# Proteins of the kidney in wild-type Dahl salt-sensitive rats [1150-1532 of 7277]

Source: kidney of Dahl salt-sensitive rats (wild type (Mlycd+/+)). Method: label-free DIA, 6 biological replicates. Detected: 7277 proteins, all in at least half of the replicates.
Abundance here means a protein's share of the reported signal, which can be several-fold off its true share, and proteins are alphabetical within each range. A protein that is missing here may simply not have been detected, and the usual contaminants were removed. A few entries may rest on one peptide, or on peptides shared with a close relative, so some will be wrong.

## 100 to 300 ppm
- Afg3l2
- Agpat1
- Atp5mk
- Bub3
- Calml4
- Dguok
- Dhx15
- Eif2s1
- Eif6
- Emc2
- Esd
- Ewsr1
- Farsa
- Fasn
- Fkbp2
- Fxr2
- Gmps
- Gstm1
- Hcfc1
- Hdac1
- Khdrbs1
- Krt8
- Lcp1
- Lin7a
- Lsm3
- Mapk1
- Mthfr
- Ndufa8
- Ndufs6
- Nedd4
- Npm1
- Nudt5
- Oxa1l
- Pabpc4
- Pafah2
- Pfdn1
- Pgam5
- Prpf8
- Psmb2
- Psmb4
- Psmb7
- Rhog
- RT1-Db1
- Serpinb1a
- Slc6a8
- Slc7a8
- Snx27
- Srcin1
- Ssb
- Stat1
- Tmem30a
- Tpp2
- Ywhah

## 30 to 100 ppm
- A0A0G2K1N9
- A0A0G2K2F6
- A0A0G2K4S5
- A0A8I5Y9A0
- A0A8I5ZXC8
- A0A8I5ZXL6
- A0A8I6B0E2
- A0A8I6GEV9
- Abcb7
- Acad11
- Acadsb
- Acly
- Acot7
- Acot9
- Acox3
- Acp1
- Adi1
- Aebp1
- Agl
- Ahcyl2
- Akr1b1
- Akr1c19
- Aldh3a2
- Amn
- Ank3
- Ap1g1
- Ap2a1
- Ap3b1
- Ap3d1
- Apex1
- Appl1
- Arfgef2
- Arglu1
- Arhgap17
- Arl3
- Arpc1a
- Arpc5l
- Asmtl
- Atg2b
- Atp2b1
- Atp6v0a1
- B0BN19
- B2RYT7
- B2RZB6
- B2RZD1
- B5DFI9
- Basp1
- Bcl2l1
- Bdh1
- Bpnt1
- Bst2
- Bzw1
- Cab39
- Calu
- Caprin1
- Carhsp1
- Cavin1
- Ccdc22
- Cct6b
- Cd151
- Cd2ap
- Cd36
- Cd82
- Cdh2
- Ces1c
- Chmp3
- Clcn5
- Cnpy2
- Coa7
- Coasy
- Cope
- Cops6
- Cox7cl1
- Cr1l
- Crp
- Ctnnb1
- Ctss
- Cttn
- Cyfip1
- Cyp2e1
- Cyp4f1
- Czib
- D3ZZU4
- Ddb1
- Dek
- Denr
- Dmd
- Dnaja1
- Dnajc3
- Dpysl3
- Ehd2
- Eif2s3y
- Eif3b
- Eif3f
- Eif4a2
- Eif5
- Elob
- Emc1
- Emc10
- Emc6
- Emc7
- Emilin1
- Eml2
- Epb41
- Epha7
- Eprs1
- Eps8
- Etf1
- Exoc3
- F11r
- Fabp4
- Fam120a
- Fam234a
- Fermt2
- Fgb
- Fggy
- Fhl1
- Flot2
- Fn3krp
- G6pdx
- Galk1
- Gcn1
- Glod5
- Glrx3
- Glrx5
- Gpd2
- Gphn
- Gstt1
- Gucy1b1
- Hdlbp
- Hnrnph2
- Hnrnpul2
- Hpcal1
- Hrasl1
- Hs1bp3
- Hsd11b2
- Hspa1a/Hspa1b
- Ide
- Igf2r
- Igg-2a
- Iqgap2
- Isca2
- Iscu
- Isoc1
- Itih4
- Itpa
- Kars1
- Khk
- Krt7
- Kyat3
- Lama5
- Lars1
- Lhpp
- Lmo7
- Lpp
- Macf1
- Macrod1
- Manba
- Map1lc3b
- Mapk3
- Marcks
- Matn1
- Mcam
- Mcts1
- Mecr
- Mesd
- Misp3
- Mlycd
- Mogs
- Mri1
- Mroh1
- Mrpl15
- Mrpl45
- Mrps23
- Mrps27
- Msi2
- Msrb2
- Mycbp
- Myef2
- Myh11
- Mylk3
- Myo18a
- Myo1d
- Myo7b
- Nap1l4
- Nap1l6
- Napa
- Napg
- Nars1
- Ncln
- Ndufaf4
- Nes
- Nhlrc2
- Nln
- Nlrx1
- Nmral1
- Npepl1
- Nrdc
- Numa1
- Nutf2
- O88321
- Ociad1
- Ogt
- Ola1
- Or4k5
- Osbp
- Otub1
- Pals2
- Papolg
- Paxbp1
- Pcyt1a
- Pdap1
- Pfas
- Pfkm
- Pgm2
- Pgp
- Phyh
- Phyhd1
- Plaa
- Plec
- Plekhf1
- Plg
- Plgrkt
- Plvap
- Pmpca
- Poldip2
- Ppm1a
- Ppp2cb/Ppp2ca
- Prkra
- Psmc3
- Psmd1
- Psmd5
- Psmd6
- Ptges2
- Ptpa
- Pygb
- Q4QQS7
- Q6P685
- Q9QX81
- Rab10
- Rab23
- Rab6a
- Ralb
- Raly
- Ranbp1
- Rbm39
- Rbm47
- Rbm8a
- Rbmxrtl
- Rcc1
- Renbp
- Retsat
- Rmdn3
- Rpl19
- Rpl5
- Rps21
- Rps24
- Rps27
- Rps27l
- Rrbp1
- RT1-Bb
- RT1-Da
- Ruvbl1
- Sae1
- Sar1b
- Scaf11
- Scamp4
- Scamp5
- Sec24c
- Sec24d
- Sephs1
- Septin11
- Septin9
- Serpinb6a
- Serping1
- Sh3bgrl3
- Slc19a1
- Slc22a1
- Slc22a12
- Slc25a15
- Slc25a45
- Slc5a8
- Slk
- Snrnp200
- Snu13
- Snx1
- Snx9
- Spcs3
- Ssbp1
- Ssr4
- Stau1
- Stx8
- Swap70
- Syncrip
- Synj2bp
- Synpo
- Tagln
- Tbc1d13
- Thop1
- Timm13
- Timm21
- Timm50
- Tln2
- Tm9sf2
- Tmed4
- Tmed7
- Tmpo
- Top1
- Tpt1
- Tuba1c
- Txndc12
- Txnrd2
- Uba2
- Uba6
- Ube2m
- Ufl1
- Ufm1
- Uggt1
- Ugt2b15
- Ulk3
- Ush1c
- Usp9x
- Vapb
- Vat1
- Vps26b
- Vps4b
- Wars2
- Yars1
- Ybx1
- Ywhab